**Sus scrofa XP_003357957.2 protein ADP-ribosylarginine hydrolase-like protein 1 isoform X1**

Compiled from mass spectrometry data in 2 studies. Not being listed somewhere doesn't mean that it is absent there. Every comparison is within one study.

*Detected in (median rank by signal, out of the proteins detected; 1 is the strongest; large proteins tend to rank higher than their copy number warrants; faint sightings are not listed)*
- heart | no. 530 of 1300 (2 studies, 360 to 690)
- triceps brachii muscle | no. 560 of 950 (1 study)
- skeletal muscle (upper arm) | no. 740 of 1600 (1 study)
- skeletal muscle (thigh) | no. 890 of 1700 (1 study)
- skeletal muscle | no. 920 of 1800 (2 studies, 870 to 960)